## Sus scrofa STK3 – Serine/threonine-protein kinase 3

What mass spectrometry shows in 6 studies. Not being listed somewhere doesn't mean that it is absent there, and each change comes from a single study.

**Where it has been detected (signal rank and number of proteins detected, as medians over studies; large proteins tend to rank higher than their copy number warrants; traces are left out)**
- granulosa cells	#910 of 3700 (2 studies, 860 to 970)
- peripheral blood mononuclear cells	#1000 of 2800 (1 study)
- anterior pituitary cells	#2000 of 6400 (1 study)
- pancreatic ductal organoids	#2400 of 8300 (1 study)
- endometrium	#2800 of 5100 (1 study)